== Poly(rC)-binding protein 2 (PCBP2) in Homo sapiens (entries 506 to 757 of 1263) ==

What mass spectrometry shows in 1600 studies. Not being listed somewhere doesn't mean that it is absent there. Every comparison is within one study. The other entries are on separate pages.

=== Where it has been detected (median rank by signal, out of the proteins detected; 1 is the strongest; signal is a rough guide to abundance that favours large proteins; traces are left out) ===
BeWo b30 cells | rank 500 of 4000 (1 study)
lateral ganglionic eminence | rank 220 of 770 (1 study)
OE19 cells | rank 450 of 3200 (1 study)
lung airway cells | rank 300 of 1500 (1 study)
cancer-associated fibroblasts | rank 650 of 6700 (2 studies, 200 to 1100)
HGEK-16 gingival keratinocytes | rank 440 of 3100 (1 study)
foreskin fibroblasts | rank 440 of 3000 (3 studies, 340 to 950)
iPSC-derived macrophages | rank 540 of 4500 (4 studies, 110 to 1300)
circulating osteoprogenitor cells | rank 430 of 2900 (1 study)
CD4+ CAR-T cells | rank 570 of 5100 (1 study)
differentiated SH-SY5Y cells | rank 290 of 1300 (1 study)
synovial fibroblasts | rank 510 of 4100 (2 studies, 340 to 680)
1411H cells | rank 370 of 2100 (1 study)
HGEK-16 gingival keratinocytes (Homo sapiens with Aggregatibacter actinomycetemcomitans) | rank 460 of 3300 (1 study)
striatum | rank 230 of 840 (1 study)
colon | rank 530 of 4300 (8 studies, middle half 480 to 610)
breast tumor | rank 460 of 3200 (9 studies, middle half 420 to 770)
colon goblet cells | rank 660 of 6800 (1 study)
Huh7 cells (Homo sapiens with SARS coronavirus) | rank 650 of 6500 (1 study)
MSTO-211H spheroids | rank 150 of 360 (1 study)
monocytes | rank 440 of 2900 (4 studies, 260 to 660)
92-1 cells | rank 440 of 2900 (1 study)
intracellular in epithelial cells (Pseudomonas aeruginosa with Homo sapiens) | rank 530 of 4200 (1 study)
dermal lymphatic endothelial cells | rank 560 of 4600 (1 study)
appendix | rank 370 of 2000 (1 study)
PEO1 cells | rank 650 of 6300 (1 study)
iPSC-derived skeletal muscle cells | rank 280 of 1200 (1 study)
CHP-212 cells | rank 360 of 1900 (1 study)
NBL-S cells | rank 510 of 3900 (1 study)
myoblasts (Homo sapiens with Zika virus) | rank 470 of 3300 (1 study)
HFF-1 cells (Homo sapiens with Monkeypox virus) | rank 450 of 3000 (1 study)
293T cells | rank 610 of 5400 (2 studies, 140 to 1100)
MDA-MB-436 cells | rank 340 of 1600 (1 study)
glomeruli | rank 530 of 4000 (2 studies, 410 to 640)
BxPC-3 cells | rank 450 of 2800 (4 studies, 160 to 690)
germinal vesicle oocytes | rank 660 of 6000 (1 study)
fibroblasts (Homo sapiens with Murine respirovirus) | rank 720 of 7300 (1 study)
lymph node | rank 380 of 2000 (1 study)
HFFF-TERT fibroblasts (Homo sapiens with Vaccinia virus) | rank 710 of 6900 (2 studies, 580 to 840)
hepatic stellate cells | rank 680 of 6400 (1 study)
UPMM2 cells | rank 470 of 3000 (1 study)
pancreatic tumor | rank 790 of 8200 (2 studies, 670 to 900)
MOLT-4 cells | rank 650 of 5600 (2 studies, 400 to 900)
trophectoderm stem cells | rank 480 of 3000 (1 study)
amygdala | rank 360 of 1700 (1 study)
sensorimotor cortex | rank 500 of 3200 (1 study)
HFFF-TERT fibroblasts | rank 720 of 6900 (2 studies, 590 to 860)
middle temporal gyrus | rank 500 of 3200 (1 study)
MRC-5 cells | rank 520 of 3500 (3 studies, 440 to 1300)
reticulocytes | rank 300 of 1200 (1 study)
seminal vesicle | rank 380 of 1800 (1 study)
urinary bladder | rank 490 of 3100 (2 studies, 480 to 500)
LM2 cells | rank 760 of 7400 (1 study)
neuroblastoma cells | rank 360 of 1600 (3 studies, 300 to 530)
embryoid bodies | rank 760 of 7200 (1 study)
placenta barrier model | rank 760 of 7000 (1 study)
KBM-7 cells | rank 780 of 7500 (1 study)
KM12 cells | rank 670 of 5500 (2 studies, 140 to 1200)
K029A cells | rank 740 of 6600 (1 study)
kidney tubulointerstitium | rank 750 of 6800 (1 study)
substantia nigra | rank 520 of 3200 (4 studies, 280 to 780)
lung alveoli | rank 380 of 1700 (1 study)
testicular peritubular cells | rank 460 of 2600 (2 studies, 280 to 650)
differentiated neurons | rank 520 of 3200 (1 study)
thyroid | rank 400 of 1900 (3 studies, 340 to 740)
cerebellar white matter | rank 280 of 890 (1 study)
meningioma | rank 330 of 1300 (2 studies, 270 to 400)
cerebellum | rank 570 of 3700 (5 studies, 240 to 1100)
dorsal subventricular zone | rank 260 of 770 (1 study)
sputum | rank 440 of 2200 (2 studies, 320 to 560)
Patu-T cells | rank 490 of 2800 (1 study)
epidermal keratinocytes | rank 510 of 2900 (3 studies, 190 to 920)
low-density neutrophils | rank 530 of 3200 (1 study)
intestinal epithelial cell monolayers | rank 690 of 5500 (1 study)
pancreatic neuroendocrine neoplasm | rank 790 of 7000 (1 study)
A-498 cells | rank 810 of 7400 (1 study)
peripheral blood mononuclear cells | rank 730 of 5900 (5 studies, 170 to 1700)
epithelium overlying fibroblastic foci | rank 480 of 2500 (1 study)
A549 cells (Homo sapiens with Human adenovirus C serotype 5) | rank 710 of 5600 (1 study)
MEL202 R625G-DEG cells | rank 850 of 7900 (1 study)
entorhinal cortex | rank 660 of 4800 (1 study)
mature scar | rank 360 of 1400 (1 study)
aortic valve | rank 600 of 3800 (1 study)
iPSC-derived cortical neurons | rank 710 of 5500 (2 studies, 63 to 1400)
colon mucosa | rank 590 of 3700 (4 studies, 590 to 1100)
right ventricle myocardium | rank 500 of 2600 (1 study)
aortic smooth muscle cells | rank 710 of 5300 (1 study)
epidermis of skin equivalent | rank 590 of 3700 (1 study)
bladder cancer cell lines | rank 680 of 4900 (1 study)
TIG-3 cells | rank 800 of 6700 (1 study)
lung | rank 560 of 3200 (10 studies, middle half 390 to 760)
amniotic fluid cells | rank 510 of 2700 (1 study)
stratum corneum | rank 580 of 3500 (1 study)
pancreatic cancer cell lines | rank 580 of 3500 (1 study)
left ventricle myocardium | rank 520 of 2700 (2 studies, 490 to 560)
HepaRG cells | rank 470 of 2200 (3 studies, 400 to 500)
BPH1 cells | rank 400 of 1600 (1 study)
alveolar type 2 epithelial cells | rank 510 of 2600 (1 study)
colorectal cancer organoids | rank 680 of 4600 (4 studies, 250 to 1900)
brown adipocytes | rank 550 of 3100 (1 study)
ACH-3P cells | rank 510 of 2600 (1 study)
SNU-475 cells | rank 320 of 1000 (1 study)
pancreatic duct-like organoids | rank 720 of 5200 (2 studies, 420 to 1000)
hepatic progenitor cells | rank 580 of 3400 (1 study)
distal colon | rank 400 of 1600 (1 study)
UPMD2 cells | rank 570 of 3200 (1 study)
choroid plexus organoids | rank 800 of 6300 (1 study)
CD3+ T cells | rank 560 of 3100 (1 study)
stem cell-derived cardiomyocyte aggregates | rank 640 of 4000 (1 study)
adipose tissue mast cells | rank 560 of 3000 (1 study)
adrenal medulla | rank 500 of 2400 (1 study)
H1792 cells | rank 550 of 2900 (1 study)
umbilical cord blood | rank 480 of 2200 (1 study)
HEK293T cells (Homo sapiens with Human immunodeficiency virus 1) | rank 290 of 800 (1 study)
skeletal muscle organoids | rank 310 of 920 (1 study)
cerebellar cortex | rank 290 of 790 (1 study)
HFFF2 cells (Homo sapiens with Human betaherpesvirus 5) | rank 860 of 6800 (1 study)
tumor-associated macrophages | rank 710 of 4700 (2 studies, 660 to 760)
brainstem | rank 660 of 4000 (1 study)
skin mast cells | rank 570 of 2900 (1 study)
luminal progenitor cells | rank 810 of 5800 (1 study)
2-cell embryo | rank 830 of 6100 (1 study)
induced hepatocytes | rank 810 of 5900 (1 study)
GSC456 glioblastoma stem cells | rank 900 of 7000 (1 study)
gingiva | rank 410 of 1400 (1 study)
sperm | rank 680 of 4000 (7 studies, 200 to 1600)
OCI-Ly1 cells | rank 960 of 7900 (1 study)
valve interstitial cells | rank 940 of 7600 (1 study)
bile | rank 490 of 2000 (2 studies, 430 to 550)
macrophages | rank 660 of 3600 (2 studies, 450 to 860)
bile duct | rank 570 of 2800 (2 studies, 260 to 880)
subplate | rank 320 of 830 (1 study)
A549 cells (Homo sapiens with Influenza A virus) | rank 920 of 7100 (4 studies, 150 to 2000)
coronary artery endothelial cells | rank 690 of 3900 (4 studies, 300 to 2100)
Caco-2 cells | rank 740 of 4500 (7 studies, 220 to 2200)
CD4+CCR6+ T cells | rank 790 of 5000 (1 study)
Ewing sarcoma xenograft tumors (Homo sapiens with Mus musculus) | rank 830 of 5600 (1 study)
platelets | rank 640 of 3300 (6 studies, 400 to 1700)
Calu-3 cells (Homo sapiens with Severe acute respiratory syndrome coronavirus 2) | rank 960 of 7400 (4 studies, 150 to 1900)
RH36 cells | rank 730 of 4300 (1 study)
dermis | rank 570 of 2500 (2 studies, 490 to 650)
MDA-MB-435 cells | rank 520 of 2000 (1 study)
HSMM-C3 cells | rank 740 of 4100 (1 study)
epidermis | rank 520 of 2100 (4 studies, 290 to 960)
hCMEC/D3 cells | rank 860 of 5500 (2 studies, 89 to 1600)
meibomian gland carcinoma cells | rank 710 of 3800 (1 study)
ARPE-19 cells | rank 940 of 6600 (2 studies, 180 to 1700)
A549 cells (Homo sapiens with Simian adenovirus Y25 with Severe acute respiratory syndrome coronavirus 2) | rank 930 of 6400 (1 study)
Ishikawa cells | rank 850 of 5400 (2 studies, 110 to 1600)
white matter | rank 590 of 2600 (5 studies, 410 to 920)
amnion | rank 540 of 2100 (1 study)
blood | rank 680 of 3400 (1 study)
liver microtissues | rank 420 of 1300 (1 study)
liver | rank 800 of 4700 (21 studies, middle half 620 to 950)
tumor interstitial fluid | rank 560 of 2200 (1 study)
podocytes | rank 610 of 2700 (2 studies, 490 to 720)
hepatocyte spheroids | rank 670 of 3200 (3 studies, 590 to 1100)
gingival epithelial cells | rank 400 of 1100 (1 study)
A549-hACE2 cells | rank 980 of 6700 (1 study)
Purkinje cells | rank 700 of 3400 (1 study)
proximal colon | rank 470 of 1600 (1 study)
skin | rank 680 of 3200 (12 studies, middle half 400 to 820)
bronchoalveolar lavage fluid | rank 530 of 1900 (4 studies, 470 to 1300)
placental villi (Homo sapiens with Zika virus) | rank 690 of 3200 (1 study)
gingival crevicular fluid (Homo sapiens with microbial community) | rank 600 of 2500 (1 study)
A549-hACE2 cells (Homo sapiens with Severe acute respiratory syndrome coronavirus 2) | rank 1000 of 6700 (1 study)
SW1710 cells | rank 620 of 2500 (1 study)
KM12L4a cells | rank 920 of 5600 (1 study)
ocular surface | rank 490 of 1600 (1 study)
thrombus | rank 590 of 2300 (1 study)
alveoli | rank 460 of 1400 (1 study)
OE33 cells | rank 840 of 4600 (2 studies, 670 to 1000)
VM-Cub-1 cells | rank 610 of 2400 (1 study)
KMS-34 cells | rank 850 of 4700 (1 study)
colon submucosa/wall | rank 680 of 3000 (1 study)
293T cells (Homo sapiens with Severe acute respiratory syndrome coronavirus 2) | rank 1100 of 7600 (1 study)
olfactory bulb | rank 690 of 3000 (2 studies, 450 to 940)
heart | rank 660 of 2800 (5 studies, 380 to 1000)
Calu-3 cells | rank 1100 of 7400 (2 studies, 350 to 1800)
HCA2 fibroblasts | rank 560 of 2000 (1 study)
proximal tubular epithelial cells | rank 1000 of 6400 (1 study)
kidney tubular epithelial cells | rank 1200 of 9200 (1 study)
olfactory mucosa | rank 740 of 3300 (1 study)
exocrine pancreas parenchyma | rank 630 of 2500 (1 study)
skin-derived mast cells | rank 820 of 4100 (1 study)
leukocytes | rank 380 of 880 (1 study)
dental pulp | rank 380 of 870 (1 study)
cancer cell lines | rank 1100 of 6900 (2 studies, 1000 to 1100)
pelvis | rank 960 of 5400 (1 study)
perirhinal cortex | rank 920 of 4900 (1 study)
intervertebral disc (Homo sapiens with Mycobacterium tuberculosis) | rank 490 of 1400 (1 study)
right atrial appendage | rank 830 of 3900 (1 study)
HFFF2 cells | rank 1100 of 6700 (1 study)
kidney | rank 660 of 2500 (9 studies, middle half 570 to 850)
iPSC-derived retinal pigment epithelium | rank 1100 of 7600 (1 study)
terminal ileum | rank 520 of 1500 (1 study)
Huh7 cells (Homo sapiens with Severe acute respiratory syndrome coronavirus 2) | rank 1000 of 5900 (2 studies, 730 to 1300)
trigeminal ganglion | rank 640 of 2300 (1 study)
hippocampus | rank 860 of 4100 (4 studies, 850 to 1400)
Hs 578T cells | rank 1000 of 5600 (2 studies, 910 to 1100)
fibroblastic foci | rank 600 of 2000 (2 studies, 500 to 700)
LNCaP-abl cells | rank 580 of 1900 (1 study)
heart left ventricle | rank 890 of 4300 (4 studies, 560 to 1100)
left atrium | rank 990 of 5300 (1 study)
Tig120 fibroblasts | rank 800 of 3500 (1 study)
HBLAK cells | rank 670 of 2400 (1 study)
ovarian clear cell carcinoma cells | rank 1100 of 6100 (1 study)
Caco-2 cells (Homo sapiens with Severe acute respiratory syndrome coronavirus 2) | rank 980 of 5100 (4 studies, 580 to 1300)
HepAD38 cells | rank 910 of 4400 (1 study)
WI-38 cells | rank 690 of 2500 (1 study)
glioblastoma stem cells | rank 750 of 2900 (2 studies, 360 to 1100)
HCC38 cells | rank 430 of 960 (1 study)
giant cell tumor of bone cells | rank 1200 of 7000 (1 study)
endometrial organoids | rank 460 of 1100 (1 study)
placental villi | rank 800 of 3200 (1 study)
gastric tumor tissue immune cells | rank 570 of 1600 (1 study)
skeletal muscle | rank 700 of 2400 (13 studies, middle half 460 to 990)
RT-112 cells | rank 730 of 2600 (2 studies, 520 to 930)
glomerulus | rank 620 of 1800 (5 studies, 510 to 900)
SUIT-2.028 cells | rank 600 of 1700 (1 study)
bone marrow mesenchymal stem cells | rank 910 of 4000 (3 studies, 500 to 1300)
low-grade serous ovarian cancer cells | rank 840 of 3400 (1 study)
tear fluid and conjunctival cells | rank 480 of 1100 (1 study)
left ventricle | rank 1000 of 5000 (5 studies, 320 to 1200)
placenta | rank 580 of 1600 (3 studies, 410 to 580)
tumor | rank 1200 of 6200 (1 study)
myospheres | rank 730 of 2500 (1 study)
kidney cortex | rank 820 of 3100 (3 studies, 350 to 1300)
Huh7 cells (Homo sapiens with MERS coronavirus) | rank 1200 of 6900 (1 study)
vertebra bone marrow | rank 1100 of 5400 (1 study)
cerebral cortex | rank 1000 of 4600 (6 studies, 200 to 2300)
adipocytes | rank 910 of 3700 (2 studies, 780 to 1000)
breast lobules | rank 450 of 900 (1 study)
osteosarcoma cells | rank 1300 of 7100 (1 study)
BT-549 cells | rank 1200 of 5900 (4 studies, 150 to 2600)
HaCaT cells (Homo sapiens with Human alphaherpesvirus 1) | rank 1200 of 5800 (1 study)
tear fluid | rank 800 of 2700 (6 studies, 430 to 2000)
duodenum | rank 590 of 1500 (1 study)
hepatocyte-like cells | rank 880 of 3300 (1 study)
temporal artery | rank 1000 of 4200 (1 study)
RC-K8 cells | rank 1400 of 7800 (1 study)
breast | rank 740 of 2300 (6 studies, 280 to 1300)
carotid atherosclerotic plaque | rank 860 of 3000 (2 studies, 670 to 1000)
femoral artery | rank 940 of 3600 (1 study)
blood serum | rank 570 of 1300 (1 study)
RERF-LC-KJ cells | rank 900 of 3300 (1 study)
red blood cells | rank 480 of 930 (1 study)
abdominal aorta | rank 390 of 600 (1 study)
spinal cord | rank 460 of 820 (1 study)
blood platelets | rank 810 of 2600 (4 studies, 440 to 1100)
mesangial cells | rank 1300 of 6800 (1 study)
nasal mucosa | rank 470 of 860 (1 study)